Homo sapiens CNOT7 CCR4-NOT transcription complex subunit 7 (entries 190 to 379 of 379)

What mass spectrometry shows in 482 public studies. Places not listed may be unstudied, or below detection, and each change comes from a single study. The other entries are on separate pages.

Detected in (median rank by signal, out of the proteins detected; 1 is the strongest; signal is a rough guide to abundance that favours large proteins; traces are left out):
NT2-D1 cells; no. 3200 of 4800 (1 study)
OCI-AML3 cells; no. 3300 of 5200 (2 studies, 2800 to 3900)
BLM cells; no. 4100 of 7700 (1 study)
SKOV3-IP1 cells; no. 3700 of 6300 (1 study)
TT cells; no. 4200 of 8100 (1 study)
ME-1 cells; no. 3500 of 5800 (1 study)
Merkel cell carcinoma xenograft tumor (Homo sapiens with Mus musculus); no. 4800 of 11000 (1 study)
cardiac endothelial cells; no. 4300 of 8400 (1 study)
Calu-3 cells; no. 4000 of 7400 (2 studies, 3100 to 4900)
A375 cells; no. 3700 of 6200 (8 studies, middle half 3000 to 4100)
THP-1 macrophages; no. 3500 of 5500 (5 studies, 3000 to 3900)
A375R cells; no. 3500 of 5600 (1 study)
LGG275 astrocytoma cells; no. 3400 of 5300 (1 study)
monocyte-derived macrophages; no. 3600 of 5900 (3 studies, 2600 to 4300)
PC-3 cells; no. 3900 of 6900 (7 studies, 2600 to 4500)
T-ALL cells; no. 4100 of 7500 (1 study)
A549-ACE2 cells; no. 3600 of 5700 (1 study)
MCF-7 cells; no. 3800 of 6600 (15 studies, middle half 2800 to 4400)
mesangial cells; no. 3900 of 6800 (1 study)
MIA PaCa-2 cells; no. 3800 of 6500 (6 studies, 2800 to 4600)
MCF10A cells; no. 4100 of 7400 (3 studies, 2900 to 4800)
U1 cells (Homo sapiens with Human immunodeficiency virus 1); no. 3800 of 6400 (1 study)
enteroids; no. 3800 of 6300 (1 study)
blood outgrowth endothelial cells; no. 4400 of 8300 (1 study)
A431 cells; no. 4200 of 7900 (3 studies, 2400 to 5100)
Huh7 cells; no. 4100 of 7500 (8 studies, middle half 3600 to 4600)
Ishikawa cells; no. 4000 of 6800 (1 study)
embryoid bodies; no. 4100 of 7200 (1 study)
jejunal mucosa; no. 3800 of 6400 (1 study)
PANC-1 cells; no. 4300 of 7800 (1 study)
Burkitt lymphoma tumor; no. 3400 of 4900 (1 study)
HEL cells; no. 3600 of 5500 (1 study)
BJ-5ta cells; no. 3900 of 6400 (1 study)
TEX cells; no. 4000 of 6800 (1 study)
MDA-MB-468 cells; no. 4000 of 6700 (3 studies, 2600 to 4900)
intestinal epithelial cell monolayers; no. 3600 of 5500 (1 study)
gastric cancer cell lines; no. 4200 of 7500 (1 study)
dermal fibroblasts; no. 4100 of 7100 (2 studies, 2900 to 5400)
Huh7 cells (Homo sapiens with MERS coronavirus); no. 4100 of 6900 (1 study)
H4 cells; no. 3500 of 5100 (1 study)
lung endothelial cells; no. 4500 of 8500 (1 study)
retinal pigment epithelium; no. 4200 of 7100 (1 study)
SK-MEL-147 cells; no. 4400 of 8000 (1 study)
MRC-5 cells; no. 3800 of 5900 (1 study)
KM12SM cells; no. 4100 of 6700 (1 study)
blastocyst; no. 3800 of 5800 (1 study)
glioblastoma cells; no. 4200 of 7200 (3 studies, 4200 to 4600)
microglia; no. 4200 of 7200 (1 study)
MRC-5 cells (Homo sapiens with Simian adenovirus Y25 with Severe acute respiratory syndrome coronavirus 2); no. 3800 of 5900 (1 study)
A549-ACE2 cells (Homo sapiens with Severe acute respiratory syndrome coronavirus 2); no. 3800 of 5700 (1 study)
Huh7 cells (Homo sapiens with SARS coronavirus); no. 4000 of 6500 (1 study)
A549-ACE2 cells (Homo sapiens with Severe acute respiratory syndrome-related coronavirus); no. 3800 of 5700 (1 study)
thoracic aorta; no. 4100 of 6800 (1 study)
cardiac organoids; no. 4100 of 6600 (1 study)
RS4;11 cells; no. 3800 of 5800 (1 study)
HFFF-TERT fibroblasts (Homo sapiens with human cytomegalovirus); no. 3800 of 5800 (1 study)
MDA-MB-231 cells; no. 4400 of 7700 (7 studies, 2900 to 5300)
liver metastasis; no. 4300 of 7000 (1 study)
colorectal tumor; no. 4600 of 8000 (2 studies, 3600 to 5500)
293T cells; no. 4400 of 7600 (1 study)
PL-21 cells; no. 3900 of 5700 (1 study)
UT-7 cells; no. 3900 of 5900 (1 study)
U937 cells; no. 3900 of 5800 (5 studies, 1700 to 5000)
iPSC-derived microglia; no. 4100 of 6500 (1 study)
patient-derived tumoroids; no. 4200 of 6600 (1 study)
EGI-1 cells; no. 3900 of 5800 (1 study)
iPSC-derived neural cells; no. 4700 of 8300 (1 study)
differentiated neural progenitor cells; no. 4000 of 5900 (1 study)
kidney endothelial cells; no. 4700 of 8500 (1 study)
A549-hACE2 cells; no. 4200 of 6700 (1 study)
293T cells (Homo sapiens with Severe acute respiratory syndrome coronavirus 2); no. 4500 of 7600 (1 study)
HFFF-TERT fibroblasts (Homo sapiens with Human betaherpesvirus 5); no. 4500 of 7800 (1 study)
EBC-1 cells; no. 4300 of 7100 (1 study)
brain; no. 4100 of 6300 (1 study)
iPSC-derived neuronal cells; no. 4500 of 7600 (1 study)
SaOS-2 cells; no. 4300 of 7000 (1 study)
HFFF-TERT fibroblasts; no. 3900 of 5700 (1 study)
EOL-1 cells; no. 4000 of 5900 (1 study)
SIG-M5 cells; no. 4000 of 5800 (1 study)
BT-20 cells; no. 4700 of 8100 (1 study)
HEL92.1.7 cells; no. 4000 of 5800 (1 study)
cancer-associated fibroblasts; no. 4200 of 6400 (1 study)
induced hepatocytes; no. 4000 of 5900 (1 study)
fibroblasts (Homo sapiens with Human betaherpesvirus 5); no. 4300 of 6900 (1 study)
SNU-C5 cells (Homo sapiens with Escherichia coli); no. 5000 of 9100 (1 study)
pancreatic islets; no. 4400 of 6900 (1 study)
A549-hACE2 cells (Homo sapiens with Severe acute respiratory syndrome coronavirus 2); no. 4300 of 6700 (1 study)
Huh7 cells (Homo sapiens with Severe acute respiratory syndrome coronavirus 2); no. 4600 of 7600 (1 study)
iPSC-derived dopaminergic neurons; no. 4900 of 8800 (1 study)
melanoma; no. 4500 of 7400 (2 studies, 4000 to 5000)
kidney; no. 4200 of 6400 (1 study)
articular chondrocytes; no. 4500 of 7200 (1 study)
HFFF-TERT fibroblasts (Homo sapiens with Vaccinia virus); no. 4000 of 5800 (1 study)
iPSC-derived endothelial cells; no. 4400 of 6700 (1 study)
fibroblasts; no. 4500 of 7200 (2 studies)
GSC456 glioblastoma stem cells; no. 4500 of 7000 (1 study)
SKM-1 cells; no. 4100 of 6000 (1 study)
iPSC-derived cardiac cells; no. 4400 of 6800 (1 study)
NCI-H1975 cells; no. 4800 of 7900 (1 study)
breast; no. 4600 of 7300 (1 study)
SNU-387 cells; no. 4300 of 6300 (2 studies, 3200 to 5300)
K029A cells; no. 4400 of 6600 (1 study)
SNU-C5 cells; no. 4800 of 8000 (1 study)
AML cells; no. 4200 of 6000 (1 study)
MEL202 R625G-DEG cells; no. 4800 of 7900 (1 study)
H1299 cells; no. 4700 of 7500 (2 studies, 4600 to 4800)
BT-549 cells; no. 4800 of 7500 (1 study)
organotypic epidermis; no. 4500 of 6700 (1 study)
LM2 cells; no. 4700 of 7400 (1 study)
cultured breast cell line; no. 4600 of 6900 (1 study)
Caco-2 cells (Homo sapiens with Severe acute respiratory syndrome coronavirus 2); no. 4800 of 7400 (1 study)
pancreatic tumor; no. 5100 of 8200 (2 studies, 4400 to 5800)
synovial membrane; no. 4700 of 7000 (1 study)
exocrine pancreas; no. 4600 of 6700 (1 study)
CD34+ hematopoietic stem/progenitor cells; no. 4700 of 7000 (1 study)
KM12C cells; no. 4700 of 6800 (1 study)
lentoid bodies; no. 5300 of 8700 (1 study)
A-498 cells; no. 4900 of 7400 (1 study)
hESC-derived organoids; no. 4900 of 7200 (1 study)
NCI-H660 cells; no. 5700 of 9500 (1 study)
iPSC-derived retinal pigment epithelium; no. 5100 of 7600 (1 study)
foreskin fibroblasts; no. 5000 of 7200 (1 study)
NCI-H1568 cells; no. 5000 of 7200 (1 study)
colon organoids; no. 5100 of 7500 (1 study)
D283 Med cells; no. 6100 of 9600 (1 study)
head and neck squamous cell carcinoma tumor; no. 6000 of 9200 (1 study)
kidney tubular epithelial cells; no. 6100 of 9200 (1 study)

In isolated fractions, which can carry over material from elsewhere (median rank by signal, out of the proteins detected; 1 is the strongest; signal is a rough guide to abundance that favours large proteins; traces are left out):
BEAS-2B cells, nucleus; no. 710 of 3600 (1 study)
HEK293F cells, sucrose cushion pellet; no. 570 of 2000 (1 study)

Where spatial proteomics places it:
ribosome; Flp-In 293 cells, THP-1 cells, iNeurons
nucleus; U2OS cells, liver

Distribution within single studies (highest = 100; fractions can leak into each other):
SK-MEL-1 cells 100, RPMI-7951 cells 96, SH-4 cells 82, SK-MEL-3 cells 76, down to G-361 cells 46
KYSE-270 cells 100, COR-L24 cells 83, SU.86.86 cells 79, TT cells 38
Huh7 cells 100, PLC/PRF/5 cells 90, HLF cells 89, HepG2 cells 86, down to SNU-387 cells 33
Panc 10.05 cells 100, HPAC cells 64, MIA PaCa-2 cells 63, AsPC-1 cells 60, down to SW1990 cells 16
Huh7 cells 100, PLC/PRF/5 cells 90, HLF cells 89, HepG2 cells 87, down to SNU-387 cells 32
fractions of neural stem cells: cytosol 100, whole 82, nucleus 49

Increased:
22Rv1 prostate cancer cells vs benign RWPE-1 cells, both in MEM [human 22Rv1 prostate cancer cells vs human RWPE-1 benign prostate epithelial cells]: 2.3-fold (n=3)
iPSC 201B7 vs parental dermal fibroblasts [human induced pluripotent stem cells 201B7 vs human dermal fibroblasts HDF1388 in culture]: 1.6-fold (n=3)
fixed for 20 min (1) vs fresh [single human RKO cells]: 1.5-fold (n=17)

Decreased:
osteogenic induction for 14 days vs growth medium (day 0), mock control cells [human ASC/TERT1 adipose-derived mesenchymal stem cells carrying an empty vector]: 1.7-fold (n=3)
HCMV infection (72 h) vs mock, in wild-type cells [human HFF-1 foreskin fibroblasts]: 1.5-fold (n=4)
Ngn2-induced neurons (18 days) vs hiPSCs [human hiPSC-derived Ngn2-induced neurons vs human hiPSCs]: 2.4-fold (n=2)
iPSC-derived endothelial cells (day 21) vs undifferentiated iPSCs [human iPSC-derived endothelial cells vs human induced pluripotent stem cells]: 1.9-fold (n=3)
day 7 of neuronal differentiation vs undifferentiated iPSCs [human KOLF2.1J iPSCs differentiated into neurons in culture]: 1.8-fold (n=5)
day 10 of neuronal differentiation vs undifferentiated iPSCs [human KOLF2.1J iPSCs differentiated into neurons in culture]: 1.7-fold (n=5)
day 14 of neuronal differentiation vs undifferentiated iPSCs [human KOLF2.1J iPSCs differentiated into neurons in culture]: 2.1-fold (n=5)
day 21 of neuronal differentiation vs undifferentiated iPSCs [human KOLF2.1J iPSCs differentiated into neurons in culture]: 2.7-fold (n=5)
day 28 of neuronal differentiation vs undifferentiated iPSCs [human KOLF2.1J iPSCs differentiated into neurons in culture]: 3.2-fold (n=5)
day 7 of differentiation vs day 0 iPSCs [human Ff-I01 iPSCs differentiated into hepatocyte-like cells in 2D culture]: 1.5-fold (n=3)
day 11 of differentiation vs day 0 iPSCs [human Ff-I01 iPSCs differentiated into hepatocyte-like cells in 2D culture]: 1.3-fold (n=3)
day 13 of differentiation vs day 0 iPSCs [human Ff-I01 iPSCs differentiated into hepatocyte-like cells in 2D culture]: 1.6-fold (n=3)
day 17 of differentiation vs day 0 iPSCs [human Ff-I01 iPSCs differentiated into hepatocyte-like cells in 2D culture]: 2.3-fold (n=2)
day 21 of differentiation vs day 0 iPSCs [human Ff-I01 iPSCs differentiated into hepatocyte-like cells in 2D culture]: 2.1-fold (n=3)
PMA vs untreated, in SNORD91A-inactivated cells [human K562 cells with SNORD91A gene inactivated]: 1.7-fold (n=4)
differentiation day 1 (24 h) vs proliferating myoblasts (day -1) [immortalized human KM155C25 skeletal muscle satellite cells]: 1.3-fold (n=3)
differentiation day 2 (48 h) vs proliferating myoblasts (day -1) [immortalized human KM155C25 skeletal muscle satellite cells]: 1.3-fold (n=3)
differentiation day 3 (72 h) vs proliferating myoblasts (day -1) [immortalized human KM155C25 skeletal muscle satellite cells]: 1.4-fold (n=3)
differentiation day 4 (96 h) vs proliferating myoblasts (day -1) [immortalized human KM155C25 skeletal muscle satellite cells]: 1.4-fold (n=3)
palbociclib (7 days) vs DMSO, in serum-containing medium [human MDA-MB-231 breast cancer cells]: 1.5-fold (n=2)
palbociclib (7 days) vs DMSO, serum-free medium for the last 24 h [human MDA-MB-231 breast cancer cells]: 1.4-fold (n=3)
IGF1 supplementation vs none, day 5 of differentiation [primary human myotubes differentiated in culture from skeletal muscle myoblasts in serum-free medium]: 2-fold (n=4)
IGF1 supplementation vs none, day 7 of differentiation [primary human myotubes differentiated in culture from skeletal muscle myoblasts in serum-free medium]: 1.7-fold (n=4)
IGF1 supplementation vs none, day 8 of differentiation [primary human myotubes differentiated in culture from skeletal muscle myoblasts in serum-free medium]: 1.6-fold (n=4)
IGF1 supplementation vs none, day 9 of differentiation [primary human myotubes differentiated in culture from skeletal muscle myoblasts in serum-free medium]: 2.1-fold (n=4); this study has 2 more such comparisons
day 18 vs day 0 of neuronal induction, 2D culture [human ReNcell neural stem cells differentiated into neurons]: 1.5-fold (n=2)
retinoic acid in 10% FBS for 6 days vs undifferentiated [human SH-SY5Y neuroblastoma cells]: 1.6-fold (n=3)
retinoic acid then retinoic acid plus TPA in 10% FBS for 6 days vs undifferentiated [human SH-SY5Y neuroblastoma cells]: 1.5-fold (n=3)
500 nM decitabine vs untreated [human SKOV3-IP1 ovarian cancer cells]: 2.7-fold (n=3)
PMA-differentiated M0 macrophages vs undifferentiated THP-1 monocytes [PMA-differentiated human THP-1 macrophages vs human THP-1 cells]: 1.7-fold (n=3)
temozolomide for 6 days vs untreated [human U251 glioblastoma cells under continuous temozolomide treatment]: 1.9-fold (n=5)
39 °C vs 37 °C in non-silencing control cells [human U-2 OS osteosarcoma cells]: 2.5-fold (n=4)
reconditioning with whole blood vs decellularized [tissue-engineered human veins]: 1.4-fold (n=15)

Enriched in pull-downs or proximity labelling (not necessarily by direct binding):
RAF1 catalytic domain-TurboID vs GFP-TurboID, both in full medium [streptavidin pull-downs of biotinylated proteins from human cells with doxycycline-inducible TurboID fusions]: 6.2-fold (n=3)
biotin labeling vs no biotin, both after bafilomycin A1 pretreatment [streptavidin pull-downs from human cells expressing miniTurbo-OPTN-GFP]: 8.5-fold (n=4)
wild-type TTP-APEX2 pull-down vs GFP-APEX2 pull-down [streptavidin pull-downs of APEX2-labelled proteins from human HEK293 cells expressing APEX2-fused constructs]: 4.7-fold (n=3)
wild-type ZFP36L1-APEX2 pull-down vs GFP-APEX2 control [streptavidin pull-downs of APEX2-labelled proteins from human HEK293T cells expressing APEX2 fusion constructs]: 2.9-fold (n=3)
FLAG-STREP-Elongin-C/MYC-Elongin-B pull-down vs FLAG-STREP empty vector pull-down [anti-FLAG/STREP affinity purifications from human HEK293T cells]: 2.2-fold (n=3)
G3BP1-APEX vs NES-APEX pull-down, both with QUMA-1 and arsenate stress [streptavidin pull-downs of APEX-biotinylated proteins from tetracycline-induced human U2OS cells under sodium arsenate stress]: 2.3-fold (n=4)
MCL1 pull-down vs control IgG, in control siRNA cells [immunoprecipitates from human U2OS cells]: quantified only in MCL1 IP, control siRNA (n=3)
MCL1 pull-down vs control IgG, in HUWE1 siRNA cells [immunoprecipitates from human U2OS cells]: quantified only in MCL1 IP, HUWE1 knockdown (n=3)
MX2-TurboID fusion vs TurboID released from MX2 (T2A control), no interferon [streptavidin pull-downs of biotinylated proteins from human U87-MG cells expressing doxycycline-induced MX2 constructs with TurboID]: 4.5-fold (n=4)
MX2-TurboID fusion vs TurboID released from MX2 (T2A control), both infected with HSV-1 [streptavidin pull-downs of biotinylated proteins from human U87-MG cells expressing doxycycline-induced MX2 constructs with TurboID]: 3.3-fold (n=4)

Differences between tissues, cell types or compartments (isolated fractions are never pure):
nucleus vs cytosol, resting cells [Homo sapiens CD4+ T cells]: 2.5-fold lower (n=3)
membrane/organelle fraction vs cytosol, resting cells [Homo sapiens CD4+ T cells]: 1.9-fold lower (n=3)
immortalized HCMEC/D3 cells vs primary HBMVEC [Homo sapiens]: 1.7-fold lower (n=3)
HUVECs vs iPSCs [Homo sapiens]: 1.8-fold lower (n=3)
hiPS cells vs HEK293 cells, both carrying inducible KRAB-dCas9 [Homo sapiens]: 3.1-fold higher (n=3)
nucleus vs whole cell input [human neural stem cells]: 1.7-fold lower (n=4)
nucleus vs cytosol [human neural stem cells]: 2.1-fold lower (n=4)